# Zymomonas mobilis ZMO1402 (Iron-sulfur cluster assembly accessory protein)

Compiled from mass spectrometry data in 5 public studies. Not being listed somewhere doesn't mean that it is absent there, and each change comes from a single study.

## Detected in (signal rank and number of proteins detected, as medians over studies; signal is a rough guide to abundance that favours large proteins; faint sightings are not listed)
* cultured cells [rank 1100 of 1700 (1 study)]

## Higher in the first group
* Zymomonas mobilis ZM4 cultures in minimal glucose medium | oxygen exposure for 60 min vs anaerobic time zero | 2.1× (n=3)
* Zymomonas mobilis ZM4 cultures in minimal glucose medium | oxygen exposure for 120 min vs anaerobic time zero | 2× (n=3)
* cell pellets of Zymomonas mobilis ZM4 expressing Caulobacter crescentus glycosyl hydrolase GH3 | sucrose-adapted growth vs glucose growth | 1.6× (n=3)
* Zymomonas mobilis ZM4 cells grown in rich medium with glucose | aerobic vs anaerobic growth, rich medium, stationary phase | 5.8× (n=3)

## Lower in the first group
* anaerobic minimal-medium cultures of Zymomonas mobilis ZM4 grown on glucose | ammonium-limited shift to N2 fixation (2 h) vs ammonium-replete control at 2 h | 2.9× (n=2)
* anaerobic minimal-medium cultures of Zymomonas mobilis ZM4 grown on glucose | 6 h vs first sample during ammonium-limited shift to N2 fixation | 1.6× (n=3)
* Zymomonas mobilis ZM4 cultures grown anaerobically | 0.15 M isobutanol vs untreated minimal medium | 1.6× (n=4)